Proteome of mouse blastocysts [1-286 of 2005]

Mouse blastocysts, which consist of an outer trophectoderm epithelium surrounding a fluid-filled cavity and an inner cell mass, were analysed whole after removal of the zona pellucida. Proteins were measured by label-free mass spectrometry.

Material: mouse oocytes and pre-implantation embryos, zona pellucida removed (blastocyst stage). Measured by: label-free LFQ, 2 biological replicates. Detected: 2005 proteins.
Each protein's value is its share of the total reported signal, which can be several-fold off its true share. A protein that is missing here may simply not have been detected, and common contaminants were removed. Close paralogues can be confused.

| gene | protein | amount (%) |
| --- | --- | --- |
| Padi6 | Inactive protein-arginine deiminase type-6 | 7.4 |
| Ldhb | L-lactate dehydrogenase B chain | 4.3 |
| Actg1 | Actin, cytoplasmic 2 | 2.5 |
| Hspa8 | Heat shock cognate 71 kDa protein | 2.4 |
| Nlrp14 | NACHT, LRR and PYD domains-containing protein 14 | 1.9 |
| Hsp90aa1 | Heat shock protein HSP 90-alpha | 1.8 |
| H4c1 | Histone H4 | 1.8 |
| Tuba1c | Tubulin alpha-1C chain | 1.7 |
| Uchl1 | Ubiquitin carboxyl-terminal hydrolase isozyme L1 | 1.5 |
| Hist1h2bp/H2bc12/H2bc3/… | Histone H2B type 1-P | 1.5 |
| H3c2/H3c1 | Histone H3.2 | 1.5 |
| Nlrp5 | NACHT, LRR and PYD domains-containing protein 5 | 1.3 |
| Hsp90ab1 | Heat shock protein HSP 90-beta | 1.1 |
| Eef1a1 | Elongation factor 1-alpha 1 | 1.1 |
| Tle6 | Transducin-like enhancer protein 6 | 1 |
| Dnmt1 | DNA (cytosine-5)-methyltransferase 1 | 0.95 |
| Rps27a/Ubb/Ubc | Ubiquitin-ribosomal protein eS31 fusion protein | 0.86 |
| Hist1h2af/H2ac12/H2ac15/… | Histone H2A type 1-F | 0.86 |
| Khdc3 | KH domain-containing protein 3 | 0.82 |
| Tubb4b | Tubulin beta-4B chain | 0.79 |
| Prdx1 | Peroxiredoxin-1 | 0.76 |
| Eef2 | Elongation factor 2 | 0.68 |
| Hspd1 | 60 kDa heat shock protein, mitochondrial | 0.68 |
| Cltc | Clathrin heavy chain 1 | 0.67 |
| Atp5f1a | ATP synthase F(1) complex subunit alpha, mitochondrial | 0.63 |
| Nlrp4f | NACHT, LRR and PYD domains-containing protein 4F | 0.62 |
| Pkm | Pyruvate kinase PKM | 0.61 |
| Npm2 | Nucleoplasmin-2 | 0.6 |
| Atp5f1b | ATP synthase F(1) complex catalytic subunit beta, mitochondrial | 0.57 |
| Alpg | Alkaline phosphatase, germ cell type | 0.54 |
| Krt18 | Keratin, type I cytoskeletal 18 | 0.5 |
| Ywhaz | 14-3-3 protein zeta/delta | 0.49 |
| Hsp90b1 | Endoplasmin | 0.49 |
| Ncl | Nucleolin | 0.47 |
| Krt8 | Keratin, type II cytoskeletal 8 | 0.45 |
| Ran | GTP-binding nuclear protein Ran | 0.43 |
| Eif4a1 | Eukaryotic initiation factor 4A-I | 0.43 |
| Uhrf1 | E3 ubiquitin-protein ligase UHRF1 | 0.41 |
| Ooep | Oocyte-expressed protein homolog | 0.4 |
| Slc25a5 | ADP/ATP translocase 2 | 0.4 |
| Hspa5 | Endoplasmic reticulum chaperone BiP | 0.4 |
| Rdx | Radixin | 0.39 |
| Pla2g4c | Cytosolic phospholipase A2 gamma | 0.38 |
| Actn4 | Alpha-actinin-4 | 0.37 |
| Cfl1 | Cofilin-1 | 0.37 |
| Myh9 | Myosin-9 | 0.36 |
| Bpgm | Bisphosphoglycerate mutase | 0.36 |
| Mdh2 | Malate dehydrogenase, mitochondrial | 0.36 |
| Uba1 | Ubiquitin-like modifier-activating enzyme 1 | 0.34 |
| Ppia | Peptidyl-prolyl cis-trans isomerase A | 0.34 |
| Vcp | Transitional endoplasmic reticulum ATPase | 0.33 |
| Gapdh | Glyceraldehyde-3-phosphate dehydrogenase | 0.32 |
| Rps3 | Small ribosomal subunit protein uS3 | 0.31 |
| Zp2 | Zona pellucida sperm-binding protein 2 | 0.3 |
| Rps8 | Small ribosomal subunit protein eS8 | 0.28 |
| Hspa9 | Stress-70 protein, mitochondrial | 0.28 |
| Actbl2 | Beta-actin-like protein 2 | 0.28 |
| Aldoa | Fructose-bisphosphate aldolase A | 0.28 |
| Npm1 | Nucleophosmin | 0.27 |
| Rack1 | Small ribosomal subunit protein RACK1 | 0.27 |
| Stip1 | Stress-induced-phosphoprotein 1 | 0.27 |
| Akr1b1 | Aldo-keto reductase family 1 member B1 | 0.27 |
| Pecr | Peroxisomal trans-2-enoyl-CoA reductase | 0.26 |
| G6pdx | Glucose-6-phosphate 1-dehydrogenase X | 0.26 |
| Prdx4 | Peroxiredoxin-4 | 0.26 |
| Sod1 | Superoxide dismutase [Cu-Zn] | 0.26 |
| Skp1 | S-phase kinase-associated protein 1 | 0.26 |
| Rps16 | Small ribosomal subunit protein uS9 | 0.25 |
| Flnb | Filamin-B | 0.25 |
| Hnrnpu | Heterogeneous nuclear ribonucleoprotein U | 0.24 |
| Rpsa | Small ribosomal subunit protein uS2 | 0.24 |
| Nlrp9b | NACHT, LRR and PYD domains-containing protein 9B | 0.24 |
| Rps19 | Small ribosomal subunit protein eS19 | 0.24 |
| Cand1 | Cullin-associated NEDD8-dissociated protein 1 | 0.24 |
| Rps4x | Small ribosomal subunit protein eS4 | 0.23 |
| Ddb1 | DNA damage-binding protein 1 | 0.23 |
| Prdx2 | Peroxiredoxin-2 | 0.23 |
| Ckb | Creatine kinase B-type | 0.22 |
| H1-2 | Histone H1.2 | 0.22 |
| Rplp2 | Large ribosomal subunit protein P2 | 0.22 |
| Aldh7a1 | Alpha-aminoadipic semialdehyde dehydrogenase | 0.21 |
| Hspe1 | 10 kDa heat shock protein, mitochondrial | 0.21 |
| Rps9 | Small ribosomal subunit protein uS4 | 0.21 |
| Tkt | Transketolase | 0.21 |
| Ywhag | 14-3-3 protein gamma | 0.21 |
| Trim28 | Transcription intermediary factor 1-beta | 0.21 |
| Hprt1 | Hypoxanthine-guanine phosphoribosyltransferase | 0.2 |
| Pdia3 | Protein disulfide-isomerase A3 | 0.19 |
| Rpl30 | Large ribosomal subunit protein eL30 | 0.19 |
| Hnrnpk | Heterogeneous nuclear ribonucleoprotein K | 0.19 |
| Rps13 | Small ribosomal subunit protein uS15 | 0.19 |
| Rpl12 | Large ribosomal subunit protein uL11 | 0.19 |
| Anxa7 | Annexin A7 | 0.19 |
| Ddx5 | Probable ATP-dependent RNA helicase DDX5 | 0.19 |
| Zbed3 | Zinc finger BED domain-containing protein 3 | 0.19 |
| Impdh2 | Inosine-5'-monophosphate dehydrogenase 2 | 0.18 |
| Aldh2 | Aldehyde dehydrogenase, mitochondrial | 0.18 |
| Rpl7a | Large ribosomal subunit protein eL8 | 0.18 |
| Dld | Dihydrolipoyl dehydrogenase, mitochondrial | 0.17 |
| Rps25 | Small ribosomal subunit protein eS25 | 0.17 |
| Aldh9a1 | 4-trimethylaminobutyraldehyde dehydrogenase | 0.17 |
| Cryl1 | Lambda-crystallin homolog | 0.17 |
| Gdi2 | Rab GDP dissociation inhibitor beta | 0.17 |
| Eno1 | Alpha-enolase | 0.17 |
| Rplp0 | Large ribosomal subunit protein uL10 | 0.17 |
| Pa2g4 | Proliferation-associated protein 2G4 | 0.16 |
| Rps11 | Small ribosomal subunit protein uS17 | 0.16 |
| Rpl22 | Large ribosomal subunit protein eL22 | 0.16 |
| Rab14 | Ras-related protein Rab-14 | 0.16 |
| Gpd1l | Glycerol-3-phosphate dehydrogenase 1-like protein | 0.16 |
| Cul1 | Cullin-1 | 0.16 |
| Pebp1 | Phosphatidylethanolamine-binding protein 1 | 0.16 |
| Pabpc1 | Polyadenylate-binding protein 1 | 0.16 |
| Rps12 | Small ribosomal subunit protein eS12 | 0.15 |
| Cct2 | T-complex protein 1 subunit beta | 0.15 |
| Rpl14 | Large ribosomal subunit protein eL14 | 0.15 |
| Nme1 | Nucleoside diphosphate kinase A | 0.15 |
| Zp1 | Zona pellucida sperm-binding protein 1 | 0.15 |
| Set | Protein SET | 0.15 |
| Sfn | 14-3-3 protein sigma | 0.15 |
| Spin1 | Spindlin-1 | 0.15 |
| Rpl6 | Large ribosomal subunit protein eL6 | 0.15 |
| Tubb2a | Tubulin beta-2A chain | 0.15 |
| Rpl13 | Large ribosomal subunit protein eL13 | 0.14 |
| Rps15a | Small ribosomal subunit protein uS8 | 0.14 |
| Rpl11 | Large ribosomal subunit protein uL5 | 0.14 |
| Acat1 | Acetyl-CoA acetyltransferase, mitochondrial | 0.14 |
| Rps3a | Small ribosomal subunit protein eS1 | 0.14 |
| P4hb | Protein disulfide-isomerase | 0.14 |
| Ogdh | 2-oxoglutarate dehydrogenase complex component E1 | 0.14 |
| Aass | Alpha-aminoadipic semialdehyde synthase, mitochondrial | 0.14 |
| Tcp1 | T-complex protein 1 subunit alpha | 0.14 |
| Hnrnpa1 | Heterogeneous nuclear ribonucleoprotein A1 | 0.14 |
| Mvp | Major vault protein | 0.14 |
| Rpl4 | Large ribosomal subunit protein uL4 | 0.13 |
| Cct8 | T-complex protein 1 subunit theta | 0.13 |
| Gdpd1 | Lysophospholipase D GDPD1 | 0.13 |
| Hnrnpa2b1 | Heterogeneous nuclear ribonucleoproteins A2/B1 | 0.13 |
| Phb1 | Prohibitin 1 | 0.13 |
| Rps18 | Small ribosomal subunit protein uS13 | 0.13 |
| Eef1g | Elongation factor 1-gamma | 0.13 |
| Hnrnpa3 | Heterogeneous nuclear ribonucleoprotein A3 | 0.13 |
| Rpl10a | Large ribosomal subunit protein uL1 | 0.13 |
| Vdac3 | Non-selective voltage-gated ion channel VDAC3 | 0.13 |
| Cct3 | T-complex protein 1 subunit gamma | 0.12 |
| Vdac1 | Non-selective voltage-gated ion channel VDAC1 | 0.12 |
| Cct4 | T-complex protein 1 subunit delta | 0.12 |
| Rps14 | Small ribosomal subunit protein uS11 | 0.12 |
| Rps20 | Small ribosomal subunit protein uS10 | 0.12 |
| Nipsnap2 | Protein NipSnap homolog 2 | 0.12 |
| Hspa4 | Heat shock 70 kDa protein 4 | 0.12 |
| Nudt5 | ADP-sugar pyrophosphatase | 0.12 |
| Bhmt | Betaine--homocysteine S-methyltransferase 1 | 0.12 |
| Ddx3x/D1Pas1 | ATP-dependent RNA helicase DDX3X | 0.12 |
| Ube2d3 | Ubiquitin-conjugating enzyme E2 D3 | 0.12 |
| Isyna1 | Inositol-3-phosphate synthase 1 | 0.12 |
| Calr | Calreticulin | 0.12 |
| Rpl23a | Large ribosomal subunit protein uL23 | 0.11 |
| Cct6a | T-complex protein 1 subunit zeta | 0.11 |
| Hsph1 | Heat shock protein 105 kDa | 0.11 |
| Ak4 | Adenylate kinase 4, mitochondrial | 0.11 |
| Ddx39a | ATP-dependent RNA helicase DDX39A | 0.11 |
| Pcbp1 | Poly(rC)-binding protein 1 | 0.11 |
| Phb2 | Prohibitin-2 | 0.11 |
| Rpl27 | Large ribosomal subunit protein eL27 | 0.11 |
| Lmnb1 | Lamin-B1 | 0.11 |
| Immt | MICOS complex subunit Mic60 | 0.11 |
| Dhx9 | ATP-dependent RNA helicase A | 0.11 |
| Sfpq | Splicing factor, proline- and glutamine-rich | 0.11 |
| Cct7 | T-complex protein 1 subunit eta | 0.1 |
| Ywhaq | 14-3-3 protein theta | 0.1 |
| Rps7 | Small ribosomal subunit protein eS7 | 0.1 |
| Prdx5 | Peroxiredoxin-5, mitochondrial | 0.1 |
| Cct5 | T-complex protein 1 subunit epsilon | 0.1 |
| Hnrnpc | Heterogeneous nuclear ribonucleoproteins C1/C2 | 0.1 |
| Rpl18a | Large ribosomal subunit protein eL20 | 0.1 |
| Ddx21 | Nucleolar RNA helicase 2 | 0.1 |
| Calm3/Calm2/Calm1/… | Calmodulin-3 | 0.099 |
| Mybbp1a | Myb-binding protein 1A | 0.098 |
| Ecpas | Proteasome adapter and scaffold protein ECM29 | 0.098 |
| Psap | Prosaposin | 0.097 |
| Rpl3 | Large ribosomal subunit protein uL3 | 0.096 |
| Rab1a | Ras-related protein Rab-1A | 0.096 |
| Rps26 | Small ribosomal subunit protein eS26 | 0.096 |
| Thop1 | Thimet oligopeptidase | 0.095 |
| Oas1c | Inactive 2'-5' oligoadenylate synthetase 1C | 0.095 |
| Plaa | Phospholipase A-2-activating protein | 0.093 |
| Dstn | Destrin | 0.092 |
| Myh10 | Myosin-10 | 0.092 |
| Rps17 | Small ribosomal subunit protein eS17 | 0.091 |
| Akr1a1 | Aldo-keto reductase family 1 member A1 | 0.09 |
| Myl6 | Myosin light polypeptide 6 | 0.09 |
| Etfb | Electron transfer flavoprotein subunit beta | 0.09 |
| Serbp1 | SERPINE1 mRNA-binding protein 1 | 0.089 |
| Idh3a | Isocitrate dehydrogenase [NAD] subunit alpha, mitochondrial | 0.089 |
| Rpl27a | Large ribosomal subunit protein uL15 | 0.089 |
| Pgk1 | Phosphoglycerate kinase 1 | 0.088 |
| Rpl34 | Large ribosomal subunit protein eL34 | 0.086 |
| Rpl13a | Large ribosomal subunit protein uL13 | 0.085 |
| Eea1 | Early endosome antigen 1 | 0.084 |
| Eif3a | Eukaryotic translation initiation factor 3 subunit A | 0.083 |
| Ggct | Gamma-glutamylcyclotransferase | 0.083 |
| Hmgb2 | High mobility group protein B2 | 0.083 |
| Hnrnpd | Heterogeneous nuclear ribonucleoprotein D0 | 0.082 |
| Lonp1 | Lon protease homolog, mitochondrial | 0.082 |
| Fabp3 | Fatty acid-binding protein, heart | 0.081 |
| Rpl7 | Large ribosomal subunit protein uL30 | 0.081 |
| Rpl8 | Large ribosomal subunit protein uL2 | 0.08 |
| Tpm3 | Tropomyosin alpha-3 chain | 0.08 |
| Gsta4 | Glutathione S-transferase A4 | 0.08 |
| Sugt1 | Protein SGT1 homolog | 0.079 |
| Ywhae | 14-3-3 protein epsilon | 0.078 |
| Lcp1 | Plastin-2 | 0.078 |
| Ctnna1 | Catenin alpha-1 | 0.078 |
| Rufy1 | RUN and FYVE domain-containing protein 1 | 0.077 |
| Anxa6 | Annexin A6 | 0.077 |
| Rpl5 | Large ribosomal subunit protein uL18 | 0.076 |
| Rps5 | Small ribosomal subunit protein uS7 | 0.076 |
| Nasp | Nuclear autoantigenic sperm protein | 0.076 |
| Nlrp4a | NACHT, LRR and PYD domains-containing protein 4A | 0.075 |
| Slc25a3 | Solute carrier family 25 member 3 | 0.075 |
| Kpnb1 | Importin subunit beta-1 | 0.075 |
| Cs | Citrate synthase, mitochondrial | 0.074 |
| Hnrnpab | Heterogeneous nuclear ribonucleoprotein A/B | 0.074 |
| Rpl9 | Large ribosomal subunit protein uL6 | 0.074 |
| Anxa2 | Annexin A2 | 0.073 |
| Eif3c | Eukaryotic translation initiation factor 3 subunit C | 0.073 |
| Dnaja1 | DnaJ homolog subfamily A member 1 | 0.073 |
| Rab6a/Rab6b | Ras-related protein Rab-6A | 0.073 |
| Eif2s3x/Eif2s3y | Eukaryotic translation initiation factor 2 subunit 3, X-linked | 0.073 |
| Wdr1 | WD repeat-containing protein 1 | 0.073 |
| Slc2a3 | Solute carrier family 2, facilitated glucose transporter member 3 | 0.073 |
| Paox | Peroxisomal N(1)-acetyl-spermine/spermidine oxidase | 0.073 |
| Rars1 | Arginine--tRNA ligase, cytoplasmic | 0.073 |
| Eef1d | Elongation factor 1-delta | 0.072 |
| Vdac2 | Non-selective voltage-gated ion channel VDAC2 | 0.072 |
| Rpl35a | Large ribosomal subunit protein eL33 | 0.072 |
| Arhgdia | Rho GDP-dissociation inhibitor 1 | 0.071 |
| Gstm5 | Glutathione S-transferase Mu 5 | 0.071 |
| Eif4g1 | Eukaryotic translation initiation factor 4 gamma 1 | 0.071 |
| Cndp2 | Cytosolic non-specific dipeptidase | 0.07 |
| Syncrip | Heterogeneous nuclear ribonucleoprotein Q | 0.069 |
| Pdcd6ip | Programmed cell death 6-interacting protein | 0.069 |
| Lrpap1 | Alpha-2-macroglobulin receptor-associated protein | 0.069 |
| Hadha | Trifunctional enzyme subunit alpha, mitochondrial | 0.069 |
| Rpl18 | Large ribosomal subunit protein eL18 | 0.068 |
| Gpd2 | Glycerol-3-phosphate dehydrogenase, mitochondrial | 0.068 |
| Naca | Nascent polypeptide-associated complex subunit alpha | 0.067 |
| Rpl28 | Large ribosomal subunit protein eL28 | 0.067 |
| Rps6 | Small ribosomal subunit protein eS6 | 0.067 |
| Uqcrc2 | Cytochrome b-c1 complex subunit 2, mitochondrial | 0.067 |
| Cox4i1 | Cytochrome c oxidase subunit 4 isoform 1, mitochondrial | 0.066 |
| Hk2 | Hexokinase-2 | 0.066 |
| Tubb5 | Tubulin beta-5 chain | 0.065 |
| Eif3l | Eukaryotic translation initiation factor 3 subunit L | 0.065 |
| Snrnp200 | U5 small nuclear ribonucleoprotein 200 kDa helicase | 0.065 |
| Lrpprc | Leucine-rich PPR motif-containing protein, mitochondrial | 0.065 |
| Copa | Coatomer subunit alpha | 0.065 |
| Ipo5 | Importin-5 | 0.065 |
| Marchf5 | E3 ubiquitin-protein ligase MARCHF5 | 0.065 |
| Ezhip | EZH inhibitory protein | 0.064 |
| Rpl23 | Large ribosomal subunit protein uL14 | 0.064 |
| Pcna | Proliferating cell nuclear antigen | 0.064 |
| Acta1/Actc1/Actg2/… | Actin, alpha skeletal muscle | 0.064 |
| Pfn1 | Profilin-1 | 0.064 |
| Fkbp4 | Peptidyl-prolyl cis-trans isomerase FKBP4 | 0.064 |
| Pgd | 6-phosphogluconate dehydrogenase, decarboxylating | 0.064 |
| Cycs | Cytochrome c, somatic | 0.063 |
| Rab11b/Rab11a | Ras-related protein Rab-11B | 0.063 |
| Dlst | Dihydrolipoyllysine-residue succinyltransferase component of 2-oxoglutarate dehydrogenase complex, mitochondrial | 0.063 |
| Kpna2 | Importin subunit alpha-1 | 0.063 |
| Pgs1 | CDP-diacylglycerol--glycerol-3-phosphate 3-phosphatidyltransferase, mitochondrial | 0.062 |
| Hnrnpf | Heterogeneous nuclear ribonucleoprotein F | 0.062 |
| Slc25a31 | ADP/ATP translocase 4 | 0.062 |
| Ipo7 | Importin-7 | 0.061 |
| Tuba4a | Tubulin alpha-4A chain | 0.061 |
| Psma6 | Proteasome subunit alpha type-6 | 0.061 |
| Lmna | Prelamin-A/C | 0.061 |
| Tufm | Elongation factor Tu, mitochondrial | 0.061 |
| Rpl15 | Large ribosomal subunit protein eL15 | 0.06 |
| Rps2 | Small ribosomal subunit protein uS5 | 0.06 |
| Tpt1 | Translationally-controlled tumor protein | 0.06 |
| Tpi1 | Triosephosphate isomerase | 0.06 |
| Ptbp1 | Polypyrimidine tract-binding protein 1 | 0.06 |
| Psmd3 | 26S proteasome non-ATPase regulatory subunit 3 | 0.06 |
| Eif5a | Eukaryotic translation initiation factor 5A-1 | 0.059 |

Core histones, mitochondrial ATP synthase subunits and the epithelial keratins Krt8 and Krt18, typical of trophectoderm, rank among the abundant proteins alongside germ-cell-type alkaline phosphatase. Maternal proteins such as Padi6, Nlrp14 and Nlrp5 persist but at a lower share than in earlier stages.